fdx1, Adrenodoxin, mitochondrial, Danio rerio

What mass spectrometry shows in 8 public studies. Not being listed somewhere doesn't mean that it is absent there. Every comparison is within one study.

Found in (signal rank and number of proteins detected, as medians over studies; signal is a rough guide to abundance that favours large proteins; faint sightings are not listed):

liver	rank 390 of 3000 (2 studies, 260 to 530)
testis	rank 480 of 1100 (1 study)
atrium	rank 1300 of 5300 (1 study)
ventricle	rank 1400 of 5000 (1 study)
larva	rank 2000 of 6000 (1 study)
PAC2 cells	rank 2300 of 6400 (1 study)
larval trunk	rank 2300 of 5700 (1 study)
embryo	rank 3700 of 5700 (2 studies, 2200 to 5100)